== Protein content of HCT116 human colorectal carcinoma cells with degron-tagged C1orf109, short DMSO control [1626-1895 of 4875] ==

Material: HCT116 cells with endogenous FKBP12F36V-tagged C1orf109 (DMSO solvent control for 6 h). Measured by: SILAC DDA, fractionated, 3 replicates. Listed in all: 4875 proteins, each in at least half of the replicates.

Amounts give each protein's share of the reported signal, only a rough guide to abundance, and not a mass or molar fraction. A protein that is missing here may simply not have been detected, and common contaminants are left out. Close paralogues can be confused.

La-related protein 4B (LARP4B): 97 ppm; NADH dehydrogenase [ubiquinone] flavoprotein 2, mitochondrial (NDUFV2): 97 ppm; Glutamate--cysteine ligase regulatory subunit (GCLM): 97 ppm; Synaptosomal-associated protein 23 (SNAP23): 97 ppm; Uveal autoantigen with coiled-coil domains and ankyrin repeats (UACA): 97 ppm; ATP-binding cassette sub-family F member 2 (ABCF2): 96 ppm; Y-box-binding protein 3 (YBX3): 96 ppm; 26S proteasome non-ATPase regulatory subunit 14 (PSMD14): 96 ppm; THO complex subunit 2 (THOC2): 96 ppm; Large ribosomal subunit protein uL4m (MRPL4): 96 ppm.
Small COPII coat GTPase SAR1A (SAR1A): 96 ppm; Dihydroorotate dehydrogenase (quinone), mitochondrial (DHODH): 96 ppm; Sterol-4-alpha-carboxylate 3-dehydrogenase, decarboxylating (NSDHL): 95 ppm; Large ribosomal subunit protein mL53 (MRPL53): 95 ppm; Ribosomal RNA-processing protein 7 homolog A (RRP7A): 95 ppm; Poly(A) RNA polymerase, mitochondrial (MTPAP): 95 ppm; Proteasome maturation protein (POMP): 95 ppm; Squalene synthase (FDFT1): 95 ppm; Ribosome quality control complex subunit TCF25 (TCF25): 95 ppm; Kinesin light chain 2 (KLC2): 95 ppm.
A-kinase anchor protein 8-like (AKAP8L): 95 ppm; Cleavage stimulation factor subunit 2 (CSTF2): 95 ppm; Beta-galactosidase (GLB1): 95 ppm; SRA stem-loop-interacting RNA-binding protein, mitochondrial (SLIRP): 95 ppm; Nitric oxide synthase-interacting protein (NOSIP): 95 ppm; Uncharacterized protein C2orf72 (C2orf72): 95 ppm, seen in 2 of 3; Tumor susceptibility gene 101 protein (TSG101): 95 ppm; Epithelial splicing regulatory protein 1 (ESRP1): 95 ppm; WD repeat-containing protein 3 (WDR3): 95 ppm; Cytochrome c oxidase assembly protein COX20, mitochondrial (COX20): 95 ppm.
Dynactin subunit 2 (DCTN2): 95 ppm; Plakophilin-2 (PKP2): 95 ppm; Stromal interaction molecule 1 (STIM1): 95 ppm; Large ribosomal subunit protein mL39 (MRPL39): 94 ppm; Ribosome production factor 1 (RPF1): 94 ppm; Vacuolar protein sorting-associated protein 26A (VPS26A): 94 ppm; SWI/SNF-related matrix-associated actin-dependent regulator of chromatin subfamily A member 4 (SMARCA4): 94 ppm; Importin-9 (IPO9): 93 ppm; Kazrin (KAZN): 93 ppm; Suppressor of tumorigenicity 14 protein (ST14): 93 ppm.
Adenosine 5'-monophosphoramidase HINT2 (HINT2): 93 ppm; Inner nuclear membrane protein Man1 (LEMD3): 93 ppm; Nuclear pore glycoprotein p62 (NUP62): 92 ppm; Cleavage stimulation factor subunit 3 (CSTF3): 92 ppm; Omega-amidase NIT2 (NIT2): 92 ppm; Dipeptidyl peptidase 1 (CTSC): 92 ppm; Pseudouridylate synthase 7 homolog (PUS7): 92 ppm; Isochorismatase domain-containing protein 1 (ISOC1): 92 ppm; Nuclear pore complex protein Nup214 (NUP214): 92 ppm; E3 UFM1-protein ligase 1 (UFL1): 92 ppm.
Rho guanine nucleotide exchange factor 1 (ARHGEF1): 92 ppm; Ribosome biogenesis protein NOP53 (NOP53): 92 ppm; Lipoma-preferred partner (LPP): 91 ppm; Cytosolic purine 5'-nucleotidase (NT5C2): 91 ppm; Eukaryotic translation initiation factor 2A (EIF2A): 91 ppm; Dolichyl-diphosphooligosaccharide--protein glycosyltransferase subunit MAGT1 (MAGT1): 91 ppm; Lysine-specific demethylase 3B (KDM3B): 91 ppm; Protein kinase C and casein kinase substrate in neurons protein 3 (PACSIN3): 91 ppm; E3 ubiquitin-protein ligase BRE1B (RNF40): 91 ppm; Forkhead box protein K1 (FOXK1): 91 ppm.
U3 small nucleolar ribonucleoprotein protein MPP10 (MPHOSPH10): 91 ppm; Serine palmitoyltransferase 1 (SPTLC1): 91 ppm; Prefoldin subunit 1 (PFDN1): 91 ppm; Polyadenylate-binding protein 2 (PABPN1): 91 ppm; Elongation factor G, mitochondrial (GFM1): 90 ppm; Endoplasmic reticulum-Golgi intermediate compartment protein 1 (ERGIC1): 90 ppm; Endophilin-B2 (SH3GLB2): 90 ppm; Ribonucleoprotein PTB-binding 1 (RAVER1): 90 ppm; Unconventional myosin-Ie (MYO1E): 90 ppm; 2-iminobutanoate/2-iminopropanoate deaminase (RIDA): 90 ppm.
C-terminal-binding protein 1 (CTBP1): 90 ppm; Flotillin-2 (FLOT2): 90 ppm; Pyruvate dehydrogenase protein X component, mitochondrial (PDHX): 90 ppm; Clathrin light chain B (CLTB): 90 ppm; Histone-arginine methyltransferase CARM1 (CARM1): 89 ppm; Small subunit processome component 20 homolog (UTP20): 89 ppm; Polypyrimidine tract-binding protein 3 (PTBP3): 89 ppm; Prenylcysteine oxidase 1 (PCYOX1): 89 ppm; NIF3-like protein 1 (NIF3L1): 89 ppm; WD repeat-containing protein 18 (WDR18): 89 ppm.
Hepatocyte growth factor-regulated tyrosine kinase substrate (HGS): 89 ppm; Exosome complex component RRP40 (EXOSC3): 89 ppm; Tetratricopeptide repeat protein 1 (TTC1): 89 ppm; Eukaryotic translation initiation factor 3 subunit J (EIF3J): 88 ppm; COP9 signalosome complex subunit 7b (COPS7B): 88 ppm; Phosphatidylinositol-3-phosphatase SAC1 (SACM1L): 88 ppm; Cell growth-regulating nucleolar protein (LYAR): 88 ppm; Small ribosomal subunit protein bS1m (MRPS28): 88 ppm; Zinc finger protein 638 (ZNF638): 88 ppm; Enoyl-CoA delta isomerase 2 (ECI2): 88 ppm.
COP9 signalosome complex subunit 5 (COPS5): 88 ppm; Peptidyl-prolyl cis-trans isomerase H (PPIH): 88 ppm; Thyroid receptor-interacting protein 6 (TRIP6): 88 ppm; Large ribosomal subunit protein mL66 (MRPS18A): 88 ppm; Adenylosuccinate lyase (ADSL): 88 ppm; D-glutamate cyclase, mitochondrial (DGLUCY): 88 ppm; Synaptosomal-associated protein 29 (SNAP29): 87 ppm; Ganglioside GM2 activator (GM2A): 87 ppm; WD40 repeat-containing protein SMU1 (SMU1): 87 ppm; Tight junction protein ZO-3 (TJP3): 87 ppm.
Signal-induced proliferation-associated protein 1 (SIPA1): 87 ppm; Paired amphipathic helix protein Sin3a (SIN3A): 87 ppm; Ras-related protein Rab-21 (RAB21): 86 ppm; 28S rRNA (cytosine-C(5))-methyltransferase (NSUN5): 86 ppm; Pyridoxine-5'-phosphate oxidase (PNPO): 86 ppm; Ras-related protein Rab-18 (RAB18): 86 ppm; RNA 2'-O-methyltransferase FBLL1 (FBLL1): 86 ppm; WD repeat-containing protein 74 (WDR74): 86 ppm; Protein dpy-30 homolog (DPY30): 86 ppm; Atlastin-3 (ATL3): 86 ppm.
ADP-ribosylation factor-like protein 8B (ARL8B): 86 ppm; Probable ATP-dependent RNA helicase DDX52 (DDX52): 86 ppm; Prefoldin subunit 6 (PFDN6): 86 ppm; DnaJ homolog subfamily C member 10 (DNAJC10): 86 ppm; SWI/SNF-related matrix-associated actin-dependent regulator of chromatin subfamily D member 2 (SMARCD2): 86 ppm; U6 snRNA-associated Sm-like protein LSm8 (LSM8): 85 ppm; Cytoplasmic dynein 1 light intermediate chain 1 (DYNC1LI1): 85 ppm; Nucleoside diphosphate kinase 3 (NME3): 85 ppm; Serine/threonine-protein phosphatase 2A 56 kDa regulatory subunit delta isoform (PPP2R5D): 85 ppm; NADH dehydrogenase [ubiquinone] 1 beta subcomplex subunit 1 (NDUFB1): 85 ppm.
Serine/threonine-protein kinase OSR1 (OXSR1): 85 ppm; Protein SEC13 homolog (SEC13): 85 ppm; Transmembrane 9 superfamily member 4 (TM9SF4): 85 ppm; Retinol dehydrogenase 13 (RDH13): 85 ppm; PRA1 family protein 3 (ARL6IP5): 85 ppm; Pyridoxal phosphate homeostasis protein (PLPBP): 84 ppm; Caveolin-1 (CAV1): 84 ppm; Mannose-1-phosphate guanylyltransferase regulatory subunit alpha (GMPPA): 84 ppm; Pyruvate dehydrogenase phosphatase regulatory subunit, mitochondrial (PDPR): 84 ppm; Programmed cell death protein 6 (PDCD6): 84 ppm.
5-hydroxymethyl-dUMP N-hydrolase (DNPH1): 84 ppm; Retinoid-inducible serine carboxypeptidase (SCPEP1): 84 ppm; U3 small nucleolar RNA-associated protein NOL7 (NOL7): 84 ppm; Large ribosomal subunit protein bL9m (MRPL9): 84 ppm; 2-hydroxyacyl-CoA lyase 2 (ILVBL): 84 ppm; U6 snRNA-associated Sm-like protein LSm2 (LSM2): 84 ppm; Charged multivesicular body protein 1A (CHMP1A): 83 ppm; Peripheral plasma membrane protein CASK (CASK): 83 ppm; Phosphoserine phosphatase (PSPH): 83 ppm; Eukaryotic translation elongation factor 1 epsilon-1 (EEF1E1): 83 ppm.
NFU1 iron-sulfur cluster scaffold homolog, mitochondrial (NFU1): 83 ppm; Protein sprouty homolog 4 (SPRY4): 83 ppm; E3 ubiquitin-protein ligase TRIM47 (TRIM47): 83 ppm; Suppressor of SWI4 1 homolog (PPAN): 83 ppm; SWI/SNF complex subunit SMARCC1 (SMARCC1): 83 ppm; Nuclear transport factor 2 (NUTF2): 83 ppm; Pre-mRNA-splicing factor SPF27 (BCAS2): 83 ppm; Lysosomal alpha-mannosidase (MAN2B1): 83 ppm; Ubiquitin-conjugating enzyme E2 Z (UBE2Z): 83 ppm; Phosphatidylinositol transfer protein alpha isoform (PITPNA): 83 ppm.
RNA-binding protein NOB1 (NOB1): 83 ppm; Protein transport protein Sec24B (SEC24B): 83 ppm; Cysteine desulfurase (NFS1): 82 ppm; DDB1- and CUL4-associated factor 13 (DCAF13): 82 ppm; Nucleolar transcription factor 1 (UBTF): 82 ppm; N-acetylglucosamine-6-sulfatase (GNS): 82 ppm; Delta(14)-sterol reductase LBR (LBR): 82 ppm; V-type proton ATPase subunit G 1 (ATP6V1G1): 82 ppm; Myeloid-derived growth factor (MYDGF): 82 ppm; Cleavage and polyadenylation specificity factor subunit 1 (CPSF1): 82 ppm.
3-hydroxyisobutyrate dehydrogenase, mitochondrial (HIBADH): 82 ppm; Integrin alpha-V (ITGAV): 82 ppm; Thyroid receptor-interacting protein 11 (TRIP11): 82 ppm, seen in 2 of 3; Phosphatidylinositol 4-kinase type 2-alpha (PI4K2A): 82 ppm; Eukaryotic peptide chain release factor GTP-binding subunit ERF3B (GSPT2): 82 ppm; Actin-related protein 2/3 complex subunit 1B (ARPC1B): 82 ppm; WW domain-binding protein 11 (WBP11): 82 ppm; Dimethyladenosine transferase 2, mitochondrial (TFB2M): 82 ppm; Adapter SH3BGRL (SH3BGRL): 82 ppm; Conserved oligomeric Golgi complex subunit 1 (COG1): 82 ppm.
ATP-dependent RNA helicase DDX39A (DDX39A): 81 ppm; Negative elongation factor C/D (NELFCD): 81 ppm; Nucleoporin Nup43 (NUP43): 81 ppm; Secretory carrier-associated membrane protein 1 (SCAMP1): 81 ppm; Mitochondrial import receptor subunit TOM22 homolog (TOMM22): 81 ppm; Uncharacterized protein KIAA1671 (KIAA1671): 81 ppm; BH3-interacting domain death agonist (BID): 81 ppm; Dystroglycan 1 (DAG1): 81 ppm; Putative lipid scramblase CLPTM1 (CLPTM1): 81 ppm; WD repeat-containing protein 55 (WDR55): 81 ppm.
Sulfiredoxin-1 (SRXN1): 81 ppm; Proteasome adapter and scaffold protein ECM29 (ECPAS): 81 ppm; Midasin (MDN1): 81 ppm; Afadin (AFDN): 81 ppm; Eukaryotic translation initiation factor 4 gamma 3 (EIF4G3): 81 ppm; Peroxisomal acyl-coenzyme A oxidase 1 (ACOX1): 81 ppm; Splicing factor 45 (RBM17): 81 ppm; Importin subunit alpha-5 (KPNA1): 80 ppm; Synaptobrevin homolog YKT6 (YKT6): 80 ppm; Interferon-induced transmembrane protein 3 (IFITM3): 80 ppm.
Protein FAM83H (FAM83H): 80 ppm; Chromobox protein homolog 1 (CBX1): 80 ppm; U2 small nuclear ribonucleoprotein B'' (SNRPB2): 80 ppm; Replication factor C subunit 2 (RFC2): 80 ppm; ATP synthase peripheral stalk subunit F6, mitochondrial (ATP5PF): 80 ppm; Importin-4 (IPO4): 80 ppm; Choline transporter-like protein 2 (SLC44A2): 80 ppm; Prostaglandin E synthase 3 (PTGES3): 80 ppm; Arginine and glutamate-rich protein 1 (ARGLU1): 80 ppm; Chloride intracellular channel protein 3 (CLIC3): 80 ppm.
Nucleolar complex protein 4 homolog (NOC4L): 80 ppm; CCAAT/enhancer-binding protein zeta (CEBPZ): 80 ppm; Clustered mitochondria protein homolog (CLUH): 80 ppm; WD repeat-containing protein 75 (WDR75): 79 ppm; Mitochondrial disaggregase (CLPB): 79 ppm; Cytochrome c oxidase assembly factor 3 homolog, mitochondrial (COA3): 79 ppm; 26S proteasome non-ATPase regulatory subunit 10 (PSMD10): 79 ppm; Laminin subunit beta-1 (LAMB1): 79 ppm; Protein phosphatase 1 regulatory subunit 7 (PPP1R7): 79 ppm; ATP-dependent zinc metalloprotease YME1L1 (YME1L1): 79 ppm.
Golgin subfamily A member 2 (GOLGA2): 79 ppm; Fructose-2,6-bisphosphatase TIGAR (TIGAR): 79 ppm; Ganglioside-induced differentiation-associated protein 1 (GDAP1): 79 ppm; 1-acyl-sn-glycerol-3-phosphate acyltransferase epsilon (AGPAT5): 79 ppm; Inactive C-alpha-formylglycine-generating enzyme 2 (SUMF2): 79 ppm; Transmembrane emp24 domain-containing protein 7 (TMED7): 79 ppm; Endoplasmic reticulum metallopeptidase 1 (ERMP1): 79 ppm; Golgi-associated PDZ and coiled-coil motif-containing protein (GOPC): 79 ppm; Serine/threonine-protein phosphatase 2A 55 kDa regulatory subunit B alpha isoform (PPP2R2A): 79 ppm; NADH dehydrogenase [ubiquinone] iron-sulfur protein 4, mitochondrial (NDUFS4): 79 ppm.
Rho GTPase-activating protein 18 (ARHGAP18): 79 ppm; Casein kinase II subunit alpha' (CSNK2A2): 79 ppm; Secernin-1 (SCRN1): 79 ppm; Lysophosphatidylcholine acyltransferase 1 (LPCAT1): 79 ppm; Small ribosomal subunit protein mS40 (MRPS18B): 79 ppm; Histone H2A type 2-B (H2AC21): 78 ppm; RNA-binding protein MEX3D (MEX3D): 78 ppm, seen in 2 of 3; Nuclear pore complex protein Nup85 (NUP85): 78 ppm; Holocytochrome c-type synthase (HCCS): 78 ppm; Tubulin-specific chaperone E (TBCE): 78 ppm.
Cathepsin Z (CTSZ): 78 ppm; Actin-related protein 2/3 complex subunit 4 (ARPC4): 78 ppm; Exosome complex component RRP41 (EXOSC4): 78 ppm; U6 snRNA-associated Sm-like protein LSm3 (LSM3): 78 ppm; NudC domain-containing protein 1 (NUDCD1): 78 ppm; Replication protein A 14 kDa subunit (RPA3): 78 ppm; Guanine nucleotide-binding protein G(I)/G(S)/G(T) subunit beta-2 (GNB2): 78 ppm; Rho GTPase-activating protein 12 (ARHGAP12): 78 ppm; Cyclin-dependent kinase 2 (CDK2): 78 ppm; Aspartyl aminopeptidase (DNPEP): 77 ppm.
H/ACA ribonucleoprotein complex subunit 3 (NOP10): 77 ppm; c-Myc-binding protein (MYCBP): 77 ppm; ATP synthase subunit epsilon-like protein, mitochondrial (ATP5F1EP2/ATP5F1E): 77 ppm; DNA-directed RNA polymerase, mitochondrial (POLRMT): 77 ppm; Oligosaccharyltransferase complex subunit OSTC (OSTC): 77 ppm; GDP-L-fucose synthase (GFUS): 77 ppm; Gamma-soluble NSF attachment protein (NAPG): 77 ppm; Ubiquitin-like protein ISG15 (ISG15): 77 ppm; F-actin-capping protein subunit alpha-1 (CAPZA1): 77 ppm; V-type proton ATPase subunit E 1 (ATP6V1E1): 77 ppm.
Coiled-coil domain-containing protein 6 (CCDC6): 77 ppm; La-related protein 7 (LARP7): 77 ppm; Nondiscriminating glutamyl-tRNA synthetase EARS2, mitochondrial (EARS2): 76 ppm; Prefoldin subunit 4 (PFDN4): 76 ppm; Cyclin-dependent kinase inhibitor 1 (CDKN1A): 76 ppm; Glutamate-rich WD repeat-containing protein 1 (GRWD1): 76 ppm; Neuroplastin (NPTN): 76 ppm; Protein phosphatase inhibitor 2 (PPP1R2/PPP1R2B): 76 ppm; V-type proton ATPase 116 kDa subunit a 1 (ATP6V0A1): 76 ppm; DAZ-associated protein 1 (DAZAP1): 76 ppm.
IST1 homolog (IST1): 75 ppm; A-kinase anchor protein 8 (AKAP8): 75 ppm; Pre-rRNA-processing protein TSR1 homolog (TSR1): 75 ppm; RalBP1-associated Eps domain-containing protein 1 (REPS1): 75 ppm; NADH dehydrogenase [ubiquinone] 1 alpha subcomplex subunit 13 (NDUFA13): 75 ppm; Heterogeneous nuclear ribonucleoprotein L-like (HNRNPLL): 75 ppm; Protein 4.1 (EPB41): 75 ppm, seen in 2 of 3; RNA-binding protein with serine-rich domain 1 (RNPS1): 75 ppm; Dynein light chain 2, cytoplasmic (DYNLL2): 75 ppm; Transcriptional activator protein Pur-alpha (PURA): 75 ppm.